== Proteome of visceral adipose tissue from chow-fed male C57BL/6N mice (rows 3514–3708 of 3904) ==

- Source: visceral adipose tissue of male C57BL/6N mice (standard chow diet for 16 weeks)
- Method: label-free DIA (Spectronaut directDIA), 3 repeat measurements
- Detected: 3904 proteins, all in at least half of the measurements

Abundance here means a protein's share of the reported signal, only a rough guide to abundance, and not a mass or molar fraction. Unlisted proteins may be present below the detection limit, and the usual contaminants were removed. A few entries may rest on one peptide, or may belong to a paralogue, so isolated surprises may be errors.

- Nup50 – Nuclear pore complex protein Nup50 [Q9JIH2] | 7.2 ppm
- Kif13a – Kinesin-like protein KIF13A [Q9EQW7] | 7.2 ppm
- Septin1 – Septin-1 [P42209] | 7.2 ppm
- Sfr1 – Swi5-dependent recombination DNA repair protein 1 homolog [Q8BP27] | 7.2 ppm
- Tubal3 – Tubulin alpha chain-like 3 [Q3UX10] | 7.2 ppm
- Adam7 – Disintegrin and metalloproteinase domain-containing protein 7 [O35227] | 7.2 ppm
- Osbpl8 – Oxysterol-binding protein-related protein 8 [B9EJ86] | 7.2 ppm
- Hectd3 – E3 ubiquitin-protein ligase HECTD3 [Q3U487] | 7.2 ppm
- Syne2 – Nesprin-2 [Q6ZWQ0] | 7.1 ppm
- C5ar1 – C5a anaphylatoxin chemotactic receptor 1 [P30993] | 7.1 ppm
- Ap3d1 – AP-3 complex subunit delta-1 [O54774] | 7.1 ppm
- Snap47 – Synaptosomal-associated protein 47 [Q8R570] | 7.1 ppm
- Spp2 – Secreted phosphoprotein 24 [Q8K1I3] | 7.1 ppm
- Pgm2l1 – Glucose 1,6-bisphosphate synthase [Q8CAA7] | 7.1 ppm
- Nde1 – Nuclear distribution protein nudE homolog 1 [Q9CZA6] | 7.1 ppm
- Trappc2 – Trafficking protein particle complex subunit 2 [Q9CQP2] | 7.1 ppm
- Cyb5r1 – NADH-cytochrome b5 reductase 1 [Q9DB73] | 7 ppm
- Gmppa – Mannose-1-phosphate guanylyltransferase regulatory subunit alpha [Q922H4] | 7 ppm
- Tmem50b – Transmembrane protein 50B [Q9D1X9] | 7 ppm
- Cdkn2aip – CDKN2A-interacting protein [Q8BI72] | 7 ppm
- Glb1l2 – Beta-galactosidase-1-like protein 2 [Q3UPY5] | 6.9 ppm
- Smc3 – Structural maintenance of chromosomes protein 3 [Q9CW03] | 6.9 ppm
- Rigi – Antiviral innate immune response receptor RIG-I [Q6Q899] | 6.9 ppm
- Smcp – Sperm mitochondrial-associated cysteine-rich protein [P15265] | 6.9 ppm
- Pex16 – Peroxisomal membrane protein PEX16 [Q91XC9] | 6.9 ppm
- Rad50 – DNA repair protein RAD50 [P70388] | 6.9 ppm
- Slc25a31 – ADP/ATP translocase 4 [Q3V132] | 6.8 ppm
- Efemp2 – EGF-containing fibulin-like extracellular matrix protein 2 [Q9WVJ9] | 6.8 ppm
- Uba7 – Ubiquitin-like modifier-activating enzyme 7 [Q9DBK7] | 6.8 ppm
- Bicd2 – Protein bicaudal D homolog 2 [Q921C5] | 6.8 ppm
- Naprt – Nicotinate phosphoribosyltransferase [Q8CC86] | 6.7 ppm
- Pip4k2a – Phosphatidylinositol 5-phosphate 4-kinase type-2 alpha [O70172] | 6.7 ppm
- Ppme1 – Protein phosphatase methylesterase 1 [Q8BVQ5] | 6.7 ppm
- Stx16 – Syntaxin-16 [Q8BVI5] | 6.7 ppm
- Mt1 – Metallothionein-1 [P02802] | 6.7 ppm
- Phkg1 – Phosphorylase b kinase gamma catalytic chain, skeletal muscle/heart isoform [P07934] | 6.7 ppm
- Ehbp1l1 – EH domain-binding protein 1-like protein 1 [Q99MS7] | 6.7 ppm
- Mmp2 – 72 kDa type IV collagenase [P33434] | 6.6 ppm
- Sorcs2 – VPS10 domain-containing receptor SorCS2 [Q9EPR5] | 6.6 ppm
- Kif21a – Kinesin-like protein KIF21A [Q9QXL2] | 6.6 ppm
- Gnpnat1 – Glucosamine 6-phosphate N-acetyltransferase [Q9JK38] | 6.6 ppm
- Poglut3 – Protein O-glucosyltransferase 3 [G5E897] | 6.5 ppm
- Reps2 – RalBP1-associated Eps domain-containing protein 2 [Q80XA6] | 6.5 ppm
- Ctif – CBP80/20-dependent translation initiation factor [Q6PEE2] | 6.5 ppm
- Psme3 – Proteasome activator complex subunit 3 [P61290] | 6.5 ppm
- Smim1 – Small integral membrane protein 1 [P0C8K7] | 6.5 ppm
- Usp7 – Ubiquitin carboxyl-terminal hydrolase 7 [Q6A4J8] | 6.5 ppm
- Rab11fip1 – Rab11 family-interacting protein 1 [Q9D620] | 6.5 ppm
- Polr2h – DNA-directed RNA polymerases I, II, and III subunit RPABC3 [Q923G2] | 6.5 ppm
- C1qbp – Complement component 1 Q subcomponent-binding protein, mitochondrial [O35658] | 6.5 ppm
- Blnk – B-cell linker protein [Q9QUN3] | 6.4 ppm
- Coq5 – 2-methoxy-6-polyprenyl-1,4-benzoquinol methylase, mitochondrial [Q9CXI0] | 6.4 ppm
- Nubp2 – Cytosolic Fe-S cluster assembly factor NUBP2 [Q9R061] | 6.3 ppm
- Nhlrc3 – NHL repeat-containing protein 3 [Q8CCH2] | 6.3 ppm
- Cnpy4 – Protein canopy homolog 4 [Q8BQ47] | 6.3 ppm
- Rabgef1 – Rab5 GDP/GTP exchange factor [Q9JM13] | 6.3 ppm
- Stk38 – Serine/threonine-protein kinase 38 [Q91VJ4] | 6.3 ppm
- Nubp1 – Cytosolic Fe-S cluster assembly factor NUBP1 [Q9R060] | 6.3 ppm
- Cd82 – CD82 antigen [P40237] | 6.3 ppm
- Stard5 – StAR-related lipid transfer protein 5 [Q9EPQ7] | 6.3 ppm
- Ttc4 – Tetratricopeptide repeat protein 4 [Q8R3H9] | 6.2 ppm
- Irs1 – Insulin receptor substrate 1 [P35569] | 6.2 ppm
- Gbp2 – Guanylate-binding protein 2 [Q9Z0E6] | 6.2 ppm
- Ube4a – Ubiquitin conjugation factor E4 A [E9Q735] | 6.2 ppm
- Smndc1 – Survival of motor neuron-related-splicing factor 30 [Q8BGT7] | 6.2 ppm
- Tspo – Translocator protein [P50637] | 6.2 ppm
- Pald1 – Paladin [P70261] | 6.2 ppm
- Bin2 – Bridging integrator 2 [D3Z6Q9] | 6.2 ppm
- Lrrc25 – Leucine-rich repeat-containing protein 25 [Q8K1T1] | 6.2 ppm
- Hycc1 – Hyccin [Q6P9N1] | 6.1 ppm
- Elmo2 – Engulfment and cell motility protein 2 [Q8BHL5] | 6.1 ppm
- Cyp20a1 – Cytochrome P450 20A1 [Q8BKE6] | 6.1 ppm
- Tmed2 – Transmembrane emp24 domain-containing protein 2 [Q9R0Q3] | 6.1 ppm
- Mcrip1 – Mapk-regulated corepressor-interacting protein 1 [Q3UGS4] | 6.1 ppm
- Gucy1a1 – Guanylate cyclase soluble subunit alpha-1 [Q9ERL9] | 6.1 ppm
- Stk3 – Serine/threonine-protein kinase 3 [Q9JI10] | 6.1 ppm
- Cand2 – Cullin-associated NEDD8-dissociated protein 2 [Q6ZQ73] | 6.1 ppm
- Adap2 – Arf-GAP with dual PH domain-containing protein 2 [Q8R2V5] | 6.1 ppm
- Tst – Thiosulfate sulfurtransferase [P52196] | 6.1 ppm
- Naa50 – N-alpha-acetyltransferase 50 [Q6PGB6] | 6.1 ppm
- Sestd1 – SEC14 domain and spectrin repeat-containing protein 1 [Q80UK0] | 6.1 ppm
- Ankzf1 – tRNA endonuclease ANKZF1 [Q80UU1] | 6.1 ppm
- Kif3a – Kinesin-like protein KIF3A [P28741] | 6.1 ppm
- Heph – Hephaestin [Q9Z0Z4] | 6.1 ppm
- Gstm4 – Glutathione S-transferase Mu 4 [Q8R5I6] | 6.1 ppm
- Slc7a6os – Probable RNA polymerase II nuclear localization protein SLC7A6OS [Q7TPE5] | 6 ppm
- Sec14l2 – SEC14-like protein 2 [Q99J08] | 6 ppm
- Ethe1 – Persulfide dioxygenase ETHE1, mitochondrial [Q9DCM0] | 6 ppm
- Stambp – STAM-binding protein [Q9CQ26] | 6 ppm
- Rpe – Ribulose-phosphate 3-epimerase [Q8VEE0] | 6 ppm
- Exoc1 – Exocyst complex component 1 [Q8R3S6] | 6 ppm
- Pmvk – Phosphomevalonate kinase [Q9D1G2] | 6 ppm
- Abcf3 – ATP-binding cassette sub-family F member 3 [Q8K268] | 6 ppm
- Ltbp3 – Latent-transforming growth factor beta-binding protein 3 [Q61810] | 5.9 ppm
- Atxn3 – Ataxin-3 [Q9CVD2] | 5.9 ppm
- Ppp1r21 – Protein phosphatase 1 regulatory subunit 21 [Q3TDD9] | 5.9 ppm
- Fbxo22 – F-box only protein 22 [Q78JE5] | 5.9 ppm
- Adgrl4 – Adhesion G protein-coupled receptor L4 [Q923X1] | 5.9 ppm
- Coq8a – Atypical kinase COQ8A, mitochondrial [Q60936] | 5.9 ppm
- Slc6a13 – Sodium- and chloride-dependent GABA transporter 2 [P31649] | 5.9 ppm
- Amacr – Alpha-methylacyl-CoA racemase [O09174] | 5.9 ppm
- Scamp1 – Secretory carrier-associated membrane protein 1 [Q8K021] | 5.9 ppm
- Sh3bgrl2 – SH3 domain-binding glutamic acid-rich-like protein 2 [Q8BG73] | 5.9 ppm
- Nfkb2 – Nuclear factor NF-kappa-B p100 subunit [Q9WTK5] | 5.9 ppm
- Nefl – Neurofilament light polypeptide [P08551] | 5.9 ppm
- Ifi204 – Interferon-activable protein 204 [P0DOV2] | 5.8 ppm
- Man2a1 – Alpha-mannosidase 2 [P27046] | 5.8 ppm
- Ptk2 – Focal adhesion kinase 1 [P34152] | 5.8 ppm
- Aak1 – AP2-associated protein kinase 1 [Q3UHJ0] | 5.8 ppm
- Bdh1 – D-beta-hydroxybutyrate dehydrogenase, mitochondrial [Q80XN0] | 5.8 ppm
- Lactb – Serine beta-lactamase-like protein LACTB, mitochondrial [Q9EP89] | 5.8 ppm
- Hpgd – 15-hydroxyprostaglandin dehydrogenase [NAD(+)] [Q8VCC1] | 5.8 ppm
- Sidt2 – SID1 transmembrane family member 2 [Q8CIF6] | 5.8 ppm
- Nrp1 – Neuropilin-1 [P97333] | 5.8 ppm
- Csnk1g2 – Casein kinase I isoform gamma-2 [Q8BVP5] | 5.8 ppm
- Ubxn4 – UBX domain-containing protein 4 [Q8VCH8] | 5.7 ppm
- Lacc1 – Purine nucleoside phosphorylase LACC1 [Q8BZT9] | 5.7 ppm
- Mtx1 – Metaxin-1 [P47802] | 5.7 ppm
- Slfn5 – Schlafen family member 5 [Q8CBA2] | 5.7 ppm
- Inpp5a – Inositol polyphosphate-5-phosphatase A [Q7TNC9] | 5.7 ppm
- Thbd – Thrombomodulin [P15306] | 5.7 ppm
- Gcat – 2-amino-3-ketobutyrate coenzyme A ligase, mitochondrial [O88986] | 5.7 ppm
- Mndal – Myeloid cell nuclear differentiation antigen-like protein [D0QMC3] | 5.7 ppm
- Gypc – Glycophorin-C [Q78HU7] | 5.7 ppm
- Pm20d1 – N-fatty-acyl-amino acid synthase/hydrolase PM20D1 [Q8C165] | 5.7 ppm
- Ppp2r2c – Serine/threonine-protein phosphatase 2A 55 kDa regulatory subunit B gamma isoform [Q8BG02] | 5.7 ppm
- Lsm4 – U6 snRNA-associated Sm-like protein LSm4 [Q9QXA5] | 5.6 ppm
- Pbld1 – Phenazine biosynthesis-like domain-containing protein 1 [Q9DCG6] | 5.6 ppm
- Sec24a – Protein transport protein Sec24A [Q3U2P1] | 5.6 ppm
- Phospho1 – Phosphoethanolamine/phosphocholine phosphatase [Q8R2H9] | 5.5 ppm
- Bscl2 – Seipin [Q9Z2E9] | 5.5 ppm
- Ormdl3 – ORM1-like protein 3 [Q9CPZ6] | 5.5 ppm
- Vrk1 – Serine/threonine-protein kinase VRK1 [Q80X41] | 5.5 ppm
- Spink12 – Serine protease inhibitor Kazal-type 12 [Q9D256] | 5.5 ppm
- Map2k3 – Dual specificity mitogen-activated protein kinase kinase 3 [O09110] | 5.5 ppm
- Ranbp2 – E3 SUMO-protein ligase RanBP2 [Q9ERU9] | 5.5 ppm
- Nckap1 – Nck-associated protein 1 [P28660] | 5.4 ppm
- Dym – Dymeclin [Q8CHY3] | 5.4 ppm
- Elp2 – Elongator complex protein 2 [Q91WG4] | 5.4 ppm
- Ctdp1 – RNA polymerase II subunit A C-terminal domain phosphatase [Q7TSG2] | 5.4 ppm
- Rbfox2 – RNA binding protein fox-1 homolog 2 [Q8BP71] | 5.4 ppm
- U2surp – U2 snRNP-associated SURP motif-containing protein [Q6NV83] | 5.4 ppm
- Gnpda1 – Glucosamine-6-phosphate deaminase 1 [O88958] | 5.4 ppm
- Hmox1 – Heme oxygenase 1 [P14901] | 5.4 ppm
- Mybbp1a – Myb-binding protein 1A [Q7TPV4] | 5.3 ppm
- P01786 – Ig heavy chain V region MOPC 47A | 5.3 ppm
- Bag2 – BAG family molecular chaperone regulator 2 [Q91YN9] | 5.3 ppm
- Pde2a – cGMP-dependent 3',5'-cyclic phosphodiesterase [Q922S4] | 5.3 ppm
- Nufip2 – FMR1-interacting protein NUFIP2 [Q5F2E7] | 5.3 ppm
- Nubpl – Iron-sulfur cluster transfer protein NUBPL [Q9CWD8] | 5.3 ppm
- Ccdc93 – Coiled-coil domain-containing protein 93 [Q7TQK5] | 5.3 ppm
- Lhfpl2 – LHFPL tetraspan subfamily member 2 protein [Q8BGA2] | 5.3 ppm
- Gab1 – GRB2-associated-binding protein 1 [Q9QYY0] | 5.2 ppm
- Ltbp1 – Latent-transforming growth factor beta-binding protein 1 [Q8CG19] | 5.2 ppm
- Lancl2 – LanC-like protein 2 [Q9JJK2] | 5.2 ppm
- Rbks – Ribokinase [Q8R1Q9] | 5.2 ppm
- Ndufa12 – NADH dehydrogenase [ubiquinone] 1 alpha subcomplex subunit 12 [Q7TMF3] | 5.2 ppm
- Phf11 – PHD finger protein 11 [A6H5X4] | 5.2 ppm
- Bccip – BRCA2 and CDKN1A-interacting protein [Q9CWI3] | 5.2 ppm
- Clec4g – C-type lectin domain family 4 member G [Q8BNX1] | 5.1 ppm
- S100a16 – Protein S100-A16 [Q9D708] | 5.1 ppm
- Scyl2 – SCY1-like protein 2 [Q8CFE4] | 5.1 ppm
- Sars2 – Serine--tRNA ligase, mitochondrial [Q9JJL8] | 5.1 ppm
- Dkc1 – H/ACA ribonucleoprotein complex subunit DKC1 [Q9ESX5] | 5.1 ppm
- Negr1 – Neuronal growth regulator 1 [Q80Z24] | 5.1 ppm
- Rnf31 – E3 ubiquitin-protein ligase RNF31 [Q924T7] | 5.1 ppm
- Proc – Vitamin K-dependent protein C [P33587] | 5.1 ppm
- Exoc6b – Exocyst complex component 6B [A6H5Z3] | 5.1 ppm
- Hmgn1 – Non-histone chromosomal protein HMG-14 [P18608] | 5 ppm
- Pdha2 – Pyruvate dehydrogenase E1 component subunit alpha, testis-specific form, mitochondrial [P35487] | 5 ppm
- Eif4ebp1 – Eukaryotic translation initiation factor 4E-binding protein 1 [Q60876] | 5 ppm
- Slc2a1 – Solute carrier family 2, facilitated glucose transporter member 1 [P17809] | 5 ppm
- Dpys – Dihydropyrimidinase [Q9EQF5] | 5 ppm
- Esrp2 – Epithelial splicing regulatory protein 2 [Q8K0G8] | 5 ppm
- Fyco1 – FYVE and coiled-coil domain-containing protein 1 [Q8VDC1] | 5 ppm
- Ostc – Oligosaccharyltransferase complex subunit OSTC [Q78XF5] | 5 ppm
- Fry – Protein furry homolog [E9Q8I9] | 5 ppm
- Wdr91 – WD repeat-containing protein 91 [Q7TMQ7] | 5 ppm
- Jchain – Immunoglobulin J chain [P01592] | 4.9 ppm
- Fgf12 – Fibroblast growth factor 12 [P61329] | 4.9 ppm
- Ppp5c – Serine/threonine-protein phosphatase 5 [Q60676] | 4.9 ppm
- Acsl4 – Long-chain-fatty-acid--CoA ligase 4 [Q9QUJ7] | 4.9 ppm
- Flii – Protein flightless-1 homolog [Q9JJ28] | 4.9 ppm
- Cd14 – Monocyte differentiation antigen CD14 [P10810] | 4.9 ppm
- Zfp36l2 – mRNA decay activator protein ZFP36L2 [P23949] | 4.9 ppm
- Begain – Brain-enriched guanylate kinase-associated protein [Q68EF6] | 4.9 ppm
- Tnrc6b – Trinucleotide repeat-containing gene 6B protein [Q8BKI2] | 4.9 ppm
- Cd81 – CD81 antigen [P35762] | 4.8 ppm
- Retreg3 – Reticulophagy regulator 3 [Q9CQV4] | 4.8 ppm
- Hgh1 – Protein HGH1 homolog [Q8C3I8] | 4.8 ppm
- Mrps27 – Small ribosomal subunit protein mS27 [Q8BK72] | 4.8 ppm
- Myh14 – Myosin-14 [Q6URW6] | 4.8 ppm
- Evl – Ena/VASP-like protein [P70429] | 4.8 ppm
- FAM120A – Constitutive coactivator of PPAR-gamma-like protein 1 [Q6A0A9] | 4.7 ppm
- Fam91a1 – Protein FAM91A1 [Q3UVG3] | 4.7 ppm